**ZMO1569 – Pyruvate formate-lyase-activating enzyme, Zymomonas mobilis**

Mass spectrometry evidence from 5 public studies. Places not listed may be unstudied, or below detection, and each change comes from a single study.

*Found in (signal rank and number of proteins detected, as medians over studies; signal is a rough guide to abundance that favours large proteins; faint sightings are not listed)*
• cultured cells	#940 of 1500 (5 studies, 460 to 1000)

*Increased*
• cellobiose-adapted growth vs glucose growth [extracellular fraction (culture supernatant) of Zymomonas mobilis ZM4 expressing Caulobacter crescentus glycosyl hydrolase GH3]: 2.3× (n=3)
• sucrose-adapted growth vs glucose growth [extracellular fraction (culture supernatant) of Zymomonas mobilis ZM4 expressing Caulobacter crescentus glycosyl hydrolase GH3]: 2.2× (n=3)
• 50% hydrolysate vs minimal medium [Zymomonas mobilis ZM4 cultures grown anaerobically]: 1.8× (n=3)
• 100% hydrolysate vs minimal medium [Zymomonas mobilis ZM4 cultures grown anaerobically]: 2.4× (n=3)
• 0.8 M ethanol vs untreated minimal medium [Zymomonas mobilis ZM4 cultures grown anaerobically]: 1.5× (n=3)

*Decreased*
• aerobic vs anaerobic growth, rich medium, growth phase [Zymomonas mobilis ZM4 cells grown in rich medium with glucose]: 1.5× (n=3)
• aerobic vs anaerobic growth, rich medium, stationary phase [Zymomonas mobilis ZM4 cells grown in rich medium with glucose]: 2.5× (n=3)
• ammonium-limited shift to N2 fixation (2 h) vs ammonium-replete control at 2 h [anaerobic minimal-medium cultures of Zymomonas mobilis ZM4 grown on glucose]: 1.8× (n=2)
• 0.1 M isobutanol vs untreated minimal medium [Zymomonas mobilis ZM4 cultures grown anaerobically]: 2.1× (n=4)
• 0.15 M isobutanol vs untreated minimal medium [Zymomonas mobilis ZM4 cultures grown anaerobically]: 3.1× (n=4)